# Rhodanobacter sp. FW104-10B01 biofilm cells in NLDM medium: pH 4 versus pH 7

The study asked how Rhodanobacter, an acid-tolerant denitrifier from contaminated subsurface sediments, forms biofilms under environmental stress. Biofilm-attached cells of strain FW104-10B01 grown in NLDM medium at pH 4 were compared with biofilm cells grown at pH 7 by label-free proteomics.

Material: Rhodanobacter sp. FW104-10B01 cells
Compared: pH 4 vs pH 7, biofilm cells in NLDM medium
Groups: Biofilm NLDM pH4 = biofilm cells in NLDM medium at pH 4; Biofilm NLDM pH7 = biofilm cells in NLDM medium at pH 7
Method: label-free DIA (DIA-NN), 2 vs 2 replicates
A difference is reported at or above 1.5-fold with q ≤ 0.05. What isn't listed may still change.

Of 1265 proteins tested, 247 were higher and 177 lower in “Biofilm NLDM pH4” than in “Biofilm NLDM pH7”.

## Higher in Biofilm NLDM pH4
gene or accession	protein	factor	same direction in
FHOMJJCM_03030	hypothetical protein	58×	2/2
FHOMJJCM_00346	hypothetical protein	47×	2/2
FHOMJJCM_03537	hypothetical protein	31×	2/2
bcp_1	Putative peroxiredoxin	23×	2/2
FHOMJJCM_02247	hypothetical protein	19×	2/2
FHOMJJCM_03384	hypothetical protein	19×	2/2
FHOMJJCM_03391	hypothetical protein	15×	2/2
mip_2	Peptidyl-prolyl cis-trans isomerase Mip	14×	2/2
FHOMJJCM_03337	hypothetical protein	12×	2/2
FHOMJJCM_03251	hypothetical protein	12×	2/2
FHOMJJCM_02374	hypothetical protein	12×	2/2
FHOMJJCM_00547	hypothetical protein	11×	2/2
FHOMJJCM_01567	hypothetical protein	11×	2/2
metK	S-adenosylmethionine synthase	11×	2/2
FHOMJJCM_02895	hypothetical protein	11×	2/2
FHOMJJCM_01227	putative oxidoreductase	11×	2/2
degP	Periplasmic serine endoprotease DegP	10×	2/2
FHOMJJCM_00611	hypothetical protein	10×	2/2
FHOMJJCM_00732	hypothetical protein	9.1×	2/2
FHOMJJCM_00239	hypothetical protein	9.1×	2/2
csd	putative cysteine desulfurase	8.2×	2/2
FHOMJJCM_00252	hypothetical protein	7.6×	2/2
bepA_9	Beta-barrel assembly-enhancing protease	7.4×	2/2
FHOMJJCM_00269	Putative outer membrane protein	7.2×	2/2
FHOMJJCM_00433	hypothetical protein	7.1×	2/2
FHOMJJCM_00358	Gellan lyase	7×	2/2
mltB	Membrane-bound lytic murein transglycosylase B	6.9×	2/2
FHOMJJCM_03123	hypothetical protein	6.5×	2/2
FHOMJJCM_02921	hypothetical protein	6.4×	2/2
FHOMJJCM_03197	hypothetical protein	6.2×	2/2
mdtB	Multidrug resistance protein MdtB	6.1×	2/2
lolB	Outer-membrane lipoprotein LolB	6.1×	2/2
mrcB	Penicillin-binding protein 1B	6×	2/2
iorB	Isoquinoline 1-oxidoreductase subunit beta	5.7×	2/2
FHOMJJCM_00546	hypothetical protein	5.5×	2/2
FHOMJJCM_02375	hypothetical protein	5.5×	2/2
FHOMJJCM_00322	hypothetical protein	5.5×	2/2
FHOMJJCM_02147	hypothetical protein	5.4×	2/2
pdxA	4-hydroxythreonine-4-phosphate dehydrogenase	5.4×	2/2
sufB	FeS cluster assembly protein SufB	5.3×	2/2
FHOMJJCM_01208	hypothetical protein	5.3×	2/2
sufC	putative ATP-dependent transporter SufC	5.3×	2/2
FHOMJJCM_02256	hypothetical protein	5.1×	2/2
der_1		5×	2/2
FHOMJJCM_00544	hypothetical protein	5×	2/2
FHOMJJCM_00722	hypothetical protein	4.9×	2/2
bepA_6	Beta-barrel assembly-enhancing protease	4.8×	2/2
FHOMJJCM_00909	hypothetical protein	4.8×	2/2
FHOMJJCM_03339	hypothetical protein	4.7×	2/2
murA	UDP-N-acetylglucosamine 1-carboxyvinyltransferase	4.7×	2/2
pcm_3	Protein-L-isoaspartate O-methyltransferase	4.6×	2/2
FHOMJJCM_03469	hypothetical protein	4.6×	2/2
namA	NADPH dehydrogenase	4.4×	2/2
slp_2	Outer membrane protein slp	4.3×	2/2
FHOMJJCM_01669	hypothetical protein	4.2×	2/2
ccmH_2	Cytochrome c-type biogenesis protein CcmH	4.2×	2/2
trxC	Thioredoxin 2	4.2×	2/2
dpp5_1	Dipeptidyl-peptidase 5	4.1×	2/2
nicA	Nicotinate dehydrogenase subunit A	4.1×	2/2
pgl	6-phosphogluconolactonase	4×	2/2
sodB	Superoxide dismutase	4×	2/2
FHOMJJCM_03325	hypothetical protein	3.9×	2/2
degQ	Periplasmic pH-dependent serine endoprotease DegQ	3.9×	2/2
lpd_1	Dihydrolipoyl dehydrogenase	3.8×	2/2
rpoE_3	ECF RNA polymerase sigma-E factor	3.8×	2/2
FHOMJJCM_03106	putative CtpA-like serine protease	3.8×	2/2
FHOMJJCM_02676	hypothetical protein	3.7×	2/2
FHOMJJCM_02199	hypothetical protein	3.7×	2/2
FHOMJJCM_01223	hypothetical protein	3.7×	2/2
resA_3	Thiol-disulfide oxidoreductase ResA	3.7×	2/2
pepN_2	Aminopeptidase N	3.6×	2/2
lolD_3	Lipoprotein-releasing system ATP-binding protein LolD	3.5×	2/2
FHOMJJCM_00893	hypothetical protein	3.5×	2/2
pepA_1	Cytosol aminopeptidase	3.5×	2/2
cspA_3	Major cold shock protein CspA	3.5×	2/2
fabF_1	3-oxoacyl-[acyl-carrier-protein] synthase 2	3.5×	2/2
dat	Diaminobutyrate--2-oxoglutarate aminotransferase	3.5×	2/2
sufD	FeS cluster assembly protein SufD	3.5×	2/2
yceI_3	Protein YceI	3.4×	2/2
FHOMJJCM_00554	hypothetical protein	3.4×	2/2
tatB	Sec-independent protein translocase protein TatB	3.4×	2/2
FHOMJJCM_02749	hypothetical protein	3.3×	2/2
FHOMJJCM_03457	hypothetical protein	3.3×	2/2
FHOMJJCM_02071	hypothetical protein	3.3×	2/2
cc4_2	Cytochrome c4	3.2×	2/2
cspA_2	Major cold shock protein CspA	3.2×	2/2
FHOMJJCM_01228	hypothetical protein	3.2×	2/2
azu	Azurin	3.2×	2/2
FHOMJJCM_01551	hypothetical protein	3.1×	2/2
yohC	Inner membrane protein YohC	3.1×	2/2
FHOMJJCM_00766	hypothetical protein	3.1×	2/2
creB	Transcriptional regulatory protein CreB	3×	2/2
pgaC	Poly-beta-1,6-N-acetyl-D-glucosamine synthase	3×	2/2
FHOMJJCM_01723	Cytochrome c-554(548)	2.9×	2/2
mip_1	Outer membrane protein MIP	2.9×	2/2
secG	Protein-export membrane protein SecG	2.9×	2/2
gstB_2	Glutathione S-transferase GST-6.0	2.9×	2/2
cpoB	Cell division coordinator CpoB	2.9×	2/2
ptpA	Prolyl tripeptidyl peptidase	2.8×	2/2
FHOMJJCM_00432	hypothetical protein	2.8×	2/2
FHOMJJCM_03085	hypothetical protein	2.8×	2/2
lolA	Outer-membrane lipoprotein carrier protein	2.8×	2/2
mlaC	putative phospholipid-binding protein MlaC	2.8×	2/2
ppiA	Peptidyl-prolyl cis-trans isomerase A	2.8×	2/2
dedD	Cell division protein DedD	2.7×	2/2
FHOMJJCM_00331	hypothetical protein	2.7×	2/2
lip1	Lipase 1	2.7×	2/2
dcsD	O-ureido-L-serine synthase	2.6×	2/2
lapB_1	Lipopolysaccharide assembly protein B	2.6×	2/2
FHOMJJCM_00553	hypothetical protein	2.6×	2/2
htpX_2	Protease HtpX	2.6×	2/2
proP_1	Proline/betaine transporter	2.6×	2/2
glk_2	Glucokinase	2.6×	2/2
surA	Chaperone SurA	2.5×	2/2
dsbC	Thiol:disulfide interchange protein DsbC	2.5×	2/2
acrA	Multidrug efflux pump subunit AcrA	2.5×	2/2
cirA_6	Colicin I receptor	2.5×	2/2
FHOMJJCM_02070	hypothetical protein	2.5×	2/2
FHOMJJCM_00827	hypothetical protein	2.5×	2/2
FHOMJJCM_03541	hypothetical protein	2.5×	2/2
exbB_2	Biopolymer transport protein ExbB	2.5×	2/2
calB	Coniferyl aldehyde dehydrogenase	2.5×	2/2
nylB	6-aminohexanoate-dimer hydrolase	2.5×	2/2
mdtA_3	Multidrug resistance protein MdtA	2.4×	2/2
FHOMJJCM_01903	hypothetical protein	2.4×	2/2
FHOMJJCM_01324	hypothetical protein	2.4×	2/2
lptA	Lipopolysaccharide export system protein LptA	2.3×	2/2
petA	Ubiquinol-cytochrome c reductase iron-sulfur subunit	2.3×	2/2
fyuA_1	Pesticin receptor	2.3×	2/2
FHOMJJCM_00555	hypothetical protein	2.3×	2/2
exbD_3	Biopolymer transport protein ExbD	2.3×	2/2
FHOMJJCM_02285	hypothetical protein	2.2×	2/2
FHOMJJCM_02686	hypothetical protein	2.2×	2/2
dacC	D-alanyl-D-alanine carboxypeptidase DacC	2.2×	2/2
FHOMJJCM_02276	hypothetical protein	2.2×	2/2
slp_1	Outer membrane protein slp	2.2×	2/2
cc4_3	Cytochrome c4	2.1×	2/2
FHOMJJCM_01652	hypothetical protein	2.1×	2/2
FHOMJJCM_02344	hypothetical protein	2.1×	2/2
FHOMJJCM_03049	hypothetical protein	2.1×	2/2
gcvR	Glycine cleavage system transcriptional repressor	2.1×	2/2
FHOMJJCM_02683	Alpha-xylosidase BoGH31A	2.1×	2/2
tatA_2	Sec-independent protein translocase protein TatA	2.1×	2/2
FHOMJJCM_03066	hypothetical protein	2.1×	2/2
ybaB	Nucleoid-associated protein YbaB	2.1×	2/2
FHOMJJCM_03205	hypothetical protein	2.1×	2/2
fdtB_1	dTDP-3-amino-3,6-dideoxy-alpha-D-galactopyranose transaminase	2.1×	2/2
dps_2	DNA protection during starvation protein	2.1×	2/2
gcvH	Glycine cleavage system H protein	2.1×	2/2
ggt	Gamma-glutamyltranspeptidase	2×	2/2
FHOMJJCM_00583	hypothetical protein	2×	2/2
FHOMJJCM_01136	hypothetical protein	2×	2/2
metC	Cystathionine beta-lyase	2×	2/2
phhA	Phenylalanine-4-hydroxylase	2×	2/2
acpP	Acyl carrier protein	2×	2/2
FHOMJJCM_00006	hypothetical protein	2×	2/2
FHOMJJCM_02008	hypothetical protein	2×	2/2
bamB	Outer membrane protein assembly factor BamB	2×	2/2
lepB	Signal peptidase I	1.9×	2/2
FHOMJJCM_01351	hypothetical protein	1.9×	2/2
acs	Acetyl-coenzyme A synthetase	1.9×	2/2
emrA_1	Multidrug export protein EmrA	1.9×	2/2
FHOMJJCM_03307	hypothetical protein	1.9×	2/2
ywaD	Aminopeptidase YwaD	1.9×	2/2
alaA	Glutamate-pyruvate aminotransferase AlaA	1.9×	2/2
FHOMJJCM_02134	hypothetical protein	1.9×	2/2
FHOMJJCM_03165	hypothetical protein	1.9×	2/2
tal	Transaldolase	1.8×	2/2
acrB	Multidrug efflux pump subunit AcrB	1.8×	2/2
FHOMJJCM_00133	hypothetical protein	1.8×	2/2
kdsA	2-dehydro-3-deoxyphosphooctonate aldolase	1.8×	2/2
dsbA_1	Thiol:disulfide interchange protein DsbA	1.8×	2/2
pstS1	Phosphate-binding protein PstS 1	1.8×	2/2
FHOMJJCM_00471	hypothetical protein	1.8×	2/2
FHOMJJCM_03166	putative zinc protease	1.8×	2/2
FHOMJJCM_01132	Thioredoxin C-1	1.8×	2/2
bamE	Outer membrane protein assembly factor BamE	1.8×	2/2
accB	Biotin carboxyl carrier protein of acetyl-CoA carboxylase	1.8×	2/2
clpP	ATP-dependent Clp protease proteolytic subunit	1.8×	2/2
rnk	Regulator of nucleoside diphosphate kinase	1.8×	2/2
FHOMJJCM_02399	hypothetical protein	1.8×	2/2
dsbA_2	Thiol:disulfide interchange protein DsbA	1.8×	2/2
osmY_1	Osmotically-inducible protein Y	1.7×	2/2
oprF	Outer membrane porin F	1.7×	2/2
pdhB	Pyruvate dehydrogenase E1 component subunit beta	1.7×	2/2
FHOMJJCM_02505	hypothetical protein	1.7×	2/2
FHOMJJCM_03088	hypothetical protein	1.7×	2/2
hutU	Urocanate hydratase	1.7×	2/2
efeU_1	Ferrous iron permease EfeU	1.7×	2/2
lptE	LPS-assembly lipoprotein LptE	1.7×	2/2
FHOMJJCM_01068	hypothetical protein	1.7×	2/2
bglB	Thermostable beta-glucosidase B	1.6×	2/2
yceI_1	Protein YceI	1.6×	2/2
FHOMJJCM_01884	hypothetical protein	1.6×	2/2
bdhA	D-beta-hydroxybutyrate dehydrogenase	1.6×	2/2
egtA	Glutamate--cysteine ligase EgtA	1.6×	2/2
dap4	Dipeptidyl aminopeptidase 4	1.6×	2/2
yeiP	Elongation factor P-like protein	1.6×	2/2
dnaK	Chaperone protein DnaK	1.6×	2/2
FHOMJJCM_03263	hypothetical protein	1.6×	2/2
htpG	Chaperone protein HtpG	1.6×	2/2
dpp5_5	Dipeptidyl-peptidase 5	1.6×	2/2
FHOMJJCM_00325	hypothetical protein	1.6×	2/2
pdhA	Pyruvate dehydrogenase E1 component subunit alpha	1.6×	2/2
dcp_1	Dipeptidyl carboxypeptidase	1.6×	2/2
pepO_2	Neutral endopeptidase	1.5×	2/2
FHOMJJCM_02751	hypothetical protein	1.5×	2/2
FHOMJJCM_00513	hypothetical protein	1.5×	2/2
cspA_1	putative cold shock protein A	1.5×	2/2
pmbA	Metalloprotease PmbA	1.5×	2/2
fadI	3-ketoacyl-CoA thiolase	1.5×	2/2
trxB	Thioredoxin reductase	1.5×	2/2
groS	10 kDa chaperonin	1.5×	2/2
hvrA_2	Trans-acting regulatory protein HvrA	1.5×	2/2
acsA	Acetyl-coenzyme A synthetase	1.5×	2/2
ftsH_1	ATP-dependent zinc metalloprotease FtsH	1.5×	2/2
asd2	Aspartate-semialdehyde dehydrogenase 2	1.5×	2/2

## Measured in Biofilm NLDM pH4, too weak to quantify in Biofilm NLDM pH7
id	protein	replicates detected
FHOMJJCM_03439	putative HTH-type transcriptional regulator	2/2
FHOMJJCM_00118	hypothetical protein	2/2
FHOMJJCM_01130	hypothetical protein	2/2
FHOMJJCM_02191	hypothetical protein	2/2
rseP	Regulator of sigma-E protease RseP	2/2
bioC_3	Malonyl-[acyl-carrier protein] O-methyltransferase	2/2
bpoA2	Non-haem bromoperoxidase BPO-A2	2/2
FHOMJJCM_02917	hypothetical protein	2/2
basR	Transcriptional regulatory protein BasR	2/2
FHOMJJCM_02920	hypothetical protein	2/2
sigM	ECF RNA polymerase sigma factor SigM	2/2
FHOMJJCM_00867	hypothetical protein	2/2
FHOMJJCM_01180	hypothetical protein	2/2
merP_1	Mercuric transport protein periplasmic component	2/2
bcp_2	Putative peroxiredoxin bcp	2/2
FHOMJJCM_02918	hypothetical protein	2/2
FHOMJJCM_00602	hypothetical protein	2/2
msrB_2	Peptide methionine sulfoxide reductase MsrB	2/2
folB	Dihydroneopterin aldolase	2/2
FHOMJJCM_01382	Immunogenic protein MPB70	2/2
creD	Inner membrane protein CreD	2/2
ccmH_1	Cytochrome c-type biogenesis protein CcmH	2/2
FHOMJJCM_03052	hypothetical protein	2/2
yabJ_2	2-iminobutanoate/2-iminopropanoate deaminase	2/2
lpd_2	Dihydrolipoyl dehydrogenase	2/2
fliD	B-type flagellar hook-associated protein 2	2/2
FHOMJJCM_02356	hypothetical protein	2/2
btrR	L-glutamine:2-deoxy-scyllo-inosose aminotransferase	2/2
FHOMJJCM_02132	hypothetical protein	2/2
actP	Copper-transporting P-type ATPase	2/2

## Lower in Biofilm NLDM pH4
gene or accession	protein	factor	same direction in
bfrD	putative TonB-dependent receptor BfrD	54×	2/2
btuB_2	Vitamin B12 transporter BtuB	50×	2/2
FHOMJJCM_00440	18 kDa heat shock protein	39×	2/2
teaD_1	TRAP-T-associated universal stress protein TeaD	15×	2/2
wbpA_1	UDP-N-acetyl-D-glucosamine 6-dehydrogenase	12×	2/2
FHOMJJCM_02477	Acetyltransferase Pat	11×	2/2
tagH	Teichoic acids export ATP-binding protein TagH	11×	2/2
glk_1	Glucokinase	10×	2/2
narY	Respiratory nitrate reductase 2 beta chain	10×	2/2
FHOMJJCM_01012	hypothetical protein	9.6×	2/2
FHOMJJCM_03475	hypothetical protein	8.6×	2/2
ccpA_2	Cytochrome c551 peroxidase	8.6×	2/2
cheA_1	Chemotaxis protein CheA	8.4×	2/2
ribH	6,7-dimethyl-8-ribityllumazine synthase	8.4×	2/2
narG	Respiratory nitrate reductase 1 alpha chain	8.3×	2/2
FHOMJJCM_00153	Sulfide-quinone reductase	8.1×	2/2
teaD_2	TRAP-T-associated universal stress protein TeaD	7.9×	2/2
mcp4	Methyl-accepting chemotaxis protein 4	7.5×	2/2
FHOMJJCM_02620	hypothetical protein	7.2×	2/2
epsF_2	Type II secretion system protein F	6.6×	2/2
ispH	4-hydroxy-3-methylbut-2-enyl diphosphate reductase	6.5×	2/2
fiu	Catecholate siderophore receptor Fiu	5.3×	2/2
tar	Methyl-accepting chemotaxis protein II	5×	2/2
fmt	Methionyl-tRNA formyltransferase	4.9×	2/2
ubiG_5	Ubiquinone biosynthesis O-methyltransferase	4.9×	2/2
bdlA	Biofilm dispersion protein BdlA	4.9×	2/2
bepF_2	Efflux pump periplasmic linker BepF	4.7×	2/2
FHOMJJCM_03479	hypothetical protein	4.4×	2/2
yfcG_2	Disulfide-bond oxidoreductase YfcG	4.4×	2/2
epsE_1	Type II secretion system protein E	4.3×	2/2
dapb2_1	Dipeptidyl aminopeptidase BII	4.2×	2/2
ispG	4-hydroxy-3-methylbut-2-en-1-yl diphosphate synthase (flavodoxin)	4.1×	2/2
FHOMJJCM_00887	hypothetical protein	4×	2/2
cysK_2	Cysteine synthase	4×	2/2
ychF	Ribosome-binding ATPase YchF	4×	2/2
cheA_2	Chemotaxis protein CheA	3.9×	2/2
rlmH	Ribosomal RNA large subunit methyltransferase H	3.8×	2/2
FHOMJJCM_03169	hypothetical protein	3.7×	2/2
rph	Ribonuclease PH	3.7×	2/2
FHOMJJCM_03145	hypothetical protein	3.6×	2/2
cheW_2	Chemotaxis protein CheW	3.5×	2/2
FHOMJJCM_00416	hypothetical protein	3.4×	2/2
speA	Biosynthetic arginine decarboxylase	3.3×	2/2
FHOMJJCM_00535	hypothetical protein	3.3×	2/2
iscA	Iron-binding protein IscA	3.3×	2/2
rutE	putative malonic semialdehyde reductase RutE	3.3×	2/2
moeA	Molybdopterin molybdenumtransferase	3.3×	2/2
suhB	Inositol-1-monophosphatase	3.2×	2/2
ytnP	putative quorum-quenching lactonase YtnP	3.1×	2/2
pyrD	Dihydroorotate dehydrogenase (quinone)	3.1×	2/2
aguA	Agmatine deiminase	3.1×	2/2
speD	S-adenosylmethionine decarboxylase proenzyme	3.1×	2/2
bepA_11	Beta-barrel assembly-enhancing protease	3.1×	2/2
yvoA	HTH-type transcriptional repressor YvoA	3×	2/2
purE	N5-carboxyaminoimidazole ribonucleotide mutase	3×	2/2
FHOMJJCM_02468	hypothetical protein	2.9×	2/2
slyD_2	FKBP-type peptidyl-prolyl cis-trans isomerase SlyD	2.9×	2/2
lpxD	UDP-3-O-acylglucosamine N-acyltransferase	2.9×	2/2
natA	ABC transporter ATP-binding protein NatA	2.9×	2/2
fumA	Fumarate hydratase class I, aerobic	2.8×	2/2
FHOMJJCM_02243	Methylmalonyl-CoA carboxyltransferase 12S subunit	2.8×	2/2
plsB	Glycerol-3-phosphate acyltransferase	2.8×	2/2
FHOMJJCM_03576	hypothetical protein	2.8×	2/2
nnr	Bifunctional NAD(P)H-hydrate repair enzyme Nnr	2.7×	2/2
aniA_1	Copper-containing nitrite reductase	2.7×	2/2
FHOMJJCM_02618	hypothetical protein	2.7×	2/2
agaAII	N-acetylgalactosamine-6-phosphate deacetylase	2.7×	2/2
fliN	Flagellar motor switch protein FliN	2.6×	2/2
FHOMJJCM_00581	putative glycosyltransferase	2.6×	2/2
typA	GTP-binding protein TypA/BipA	2.5×	2/2
hemN_1	Oxygen-independent coproporphyrinogen III oxidase	2.5×	2/2
pomA	Chemotaxis protein PomA	2.4×	2/2
rapA_1	RNA polymerase-associated protein RapA	2.4×	2/2
smc_1	Chromosome partition protein Smc	2.4×	2/2
FHOMJJCM_01055	putative FAD-linked oxidoreductase	2.4×	2/2
argH	Argininosuccinate lyase	2.4×	2/2
sucD	Succinate--CoA ligase	2.2×	2/2
anr_1	Transcriptional activator protein Anr	2.2×	2/2
obg		2.2×	2/2
grxD_2	Glutaredoxin 4	2.2×	2/2
FHOMJJCM_03278	UDP-glucose 4-epimerase	2.1×	2/2
carA	Carbamoyl-phosphate synthase small chain	2.1×	2/2
nrdZ	Vitamin B12-dependent ribonucleoside-diphosphate reductase	2.1×	2/2
trg_2	Methyl-accepting chemotaxis protein III	2.1×	2/2
pilT_3	Twitching mobility protein	2.1×	2/2
fur	Ferric uptake regulation protein	2×	2/2
alkJ	Alcohol dehydrogenase [acceptor]	2×	2/2
glnS	Glutamine--tRNA ligase	2×	2/2
kdsD_2	Arabinose 5-phosphate isomerase KdsD	2×	2/2
cheB1	Chemotaxis response regulator protein-glutamate methylesterase of group 1 operon	2×	2/2
purD	Phosphoribosylamine--glycine ligase	2×	2/2
metE	5-methyltetrahydropteroyltriglutamate--homocystei ne methyltransferase	2×	2/2
FHOMJJCM_02804	hypothetical protein	1.9×	2/2
metG	Methionine--tRNA ligase	1.9×	2/2
mtaD	5-methylthioadenosine/S-adenosylhomocysteine deaminase	1.9×	2/2
FHOMJJCM_02577	hypothetical protein	1.9×	2/2
argS	Arginine--tRNA ligase	1.8×	2/2
ribBA	Riboflavin biosynthesis protein RibBA	1.8×	2/2
thrS	Threonine--tRNA ligase	1.8×	2/2
valS	Valine--tRNA ligase	1.8×	2/2
lysS	Lysine--tRNA ligase	1.8×	2/2
algB	Alginate biosynthesis transcriptional regulatory protein AlgB	1.8×	2/2
prlC	Oligopeptidase A	1.8×	2/2
fadE_1	Acyl-coenzyme A dehydrogenase	1.8×	2/2
pepE	putative dipeptidase PepE	1.8×	2/2
fabH	3-oxoacyl-[acyl-carrier-protein] synthase 3	1.7×	2/2
degU_2	Transcriptional regulatory protein DegU	1.7×	2/2
ihfA	Integration host factor subunit alpha	1.7×	2/2
gcvP	Glycine dehydrogenase (decarboxylating)	1.7×	2/2
pheS	Phenylalanine--tRNA ligase alpha subunit	1.7×	2/2
fabA	3-hydroxydecanoyl-[acyl-carrier-protein] dehydratase	1.6×	2/2
clpX	ATP-dependent Clp protease ATP-binding subunit ClpX	1.6×	2/2
rpsM	30S ribosomal protein S13	1.6×	2/2
pgk	Phosphoglycerate kinase	1.6×	2/2
pilT_1	Twitching mobility protein	1.6×	2/2
fadD	Long-chain-fatty-acid--CoA ligase	1.6×	2/2
chrR_1	Chromate reductase	1.6×	2/2
cspA_4	Major cold shock protein CspA	1.6×	2/2
FHOMJJCM_01537	Aspartate aminotransferase	1.6×	2/2
bkdB	3-methyl-2-oxobutanoate dehydrogenase subunit beta	1.6×	2/2
btuB_5	Vitamin B12 transporter BtuB	1.6×	2/2
purL	Phosphoribosylformylglycinamidine synthase	1.6×	2/2
gyrB	DNA gyrase subunit B	1.6×	2/2
treP	Alpha,alpha-trehalose phosphorylase	1.5×	2/2
fyuA_2	Pesticin receptor	1.5×	2/2
purB	Adenylosuccinate lyase	1.5×	2/2
bfr_1	Bacterioferritin	1.5×	2/2
rpsS	30S ribosomal protein S19	1.5×	2/2
FHOMJJCM_01860	hypothetical protein	1.5×	2/2
ettA	Energy-dependent translational throttle protein EttA	1.5×	2/2
rplM	50S ribosomal protein L13	1.5×	2/2
cirA_1	Colicin I receptor	1.5×	2/2
FHOMJJCM_02486	hypothetical protein	1.5×	2/2
frzE	Gliding motility regulatory protein	1.5×	2/2
tig	Trigger factor	1.5×	2/2

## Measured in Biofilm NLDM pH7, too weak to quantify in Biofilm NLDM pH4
gene or accession	protein	replicates detected
ilvC	Ketol-acid reductoisomerase (NADP(+))	2/2
norB_3	Nitric oxide reductase subunit B	2/2
aprX	Serine protease AprX	2/2
fliA	RNA polymerase sigma factor FliA	2/2
fliG	Flagellar motor switch protein FliG	2/2
cpnA	Cyclopentanol dehydrogenase	2/2
narJ	Nitrate reductase molybdenum cofactor assembly chaperone NarJ	2/2
FHOMJJCM_01252	hypothetical protein	2/2
FHOMJJCM_02478	hypothetical protein	2/2
FHOMJJCM_02995	hypothetical protein	2/2
FHOMJJCM_00353	hypothetical protein	2/2
osmY_2	Osmotically-inducible protein Y	2/2
yxlF_1	putative ABC transporter ATP-binding protein YxlF	2/2
ahpD_2	Alkyl hydroperoxide reductase AhpD	2/2
FHOMJJCM_03220	hypothetical protein	2/2
FHOMJJCM_02220	2-methylcitrate dehydratase	2/2
FHOMJJCM_02551	PhoH-like protein	2/2
cheR	Chemotaxis protein methyltransferase	2/2
fliM	Flagellar motor switch protein FliM	2/2
FHOMJJCM_02094	hypothetical protein	2/2
FHOMJJCM_03240	hypothetical protein	2/2
ypfD	30S ribosomal protein S1	2/2
fucP_1	L-fucose-proton symporter	2/2
FHOMJJCM_00558	hypothetical protein	2/2
FHOMJJCM_02470	Ribonuclease	2/2
FHOMJJCM_02938	hypothetical protein	2/2
ilvE_2	Branched-chain-amino-acid aminotransferase	2/2
qseC_4	Sensor protein QseC	2/2
trmB	tRNA (guanine-N(7)-)-methyltransferase	2/2
malK	Maltose/maltodextrin import ATP-binding protein MalK	2/2
pckG	Phosphoenolpyruvate carboxykinase	2/2
arpB	Antibiotic efflux pump membrane transporter ArpB	2/2
kefC	Glutathione-regulated potassium-efflux system protein KefC	2/2
pilY1_1	Type IV pilus biogenesis factor PilY1	2/2
mprA_1	Response regulator MprA	2/2
resA_4	Thiol-disulfide oxidoreductase ResA	2/2
acyII	Penicillin acylase 2	2/2
yhhW	Quercetin 2,3-dioxygenase	2/2
fliF	Flagellar M-ring protein	2/2
ctaD	Cytochrome c oxidase subunit 1	2/2
ppk_2	Polyphosphate kinase	2/2
gatA_2	Glutamyl-tRNA(Gln) amidotransferase subunit A	2/2

The flagellar sigma factor FliA and motor protein FliG were not detected at pH 4, and chemotaxis proteins CheA, Tar and Mcp4 as well as the biofilm dispersion protein BdlA are lower. Envelope-stress components such as DegP, BepA, RseP and SigM rise, as do many unannotated hypothetical proteins. Nitrate and nitric oxide reductase subunits fall at low pH.